Cryptococcus neoformans CNAG_00735 aldehyde dehydrogenase (NAD(+))

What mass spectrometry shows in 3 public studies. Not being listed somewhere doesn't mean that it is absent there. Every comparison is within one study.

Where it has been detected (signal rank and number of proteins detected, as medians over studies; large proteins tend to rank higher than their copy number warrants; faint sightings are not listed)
* cultured cells  #850 of 3500 (2 studies, 520 to 1200)

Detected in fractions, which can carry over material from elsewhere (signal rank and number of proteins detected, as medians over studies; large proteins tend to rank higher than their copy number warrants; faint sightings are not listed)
* cultured cells, cytoplasm  #110 of 820 (1 study)

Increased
* Cryptococcus neoformans KN99 cells | DMEM at 37°C and 5% CO2 vs YPD at 30°C, wild type | 4.3x (n=4)

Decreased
* Cryptococcus neoformans serotype A strains cultured in YPD broth | latent isolate UgCl223 vs reference strain KN99α | 4.1x (n=4)
* Cryptococcus neoformans serotype A strains cultured in YPD broth | hypervirulent isolate UgCl422 vs reference strain KN99α | 4.1x (n=4)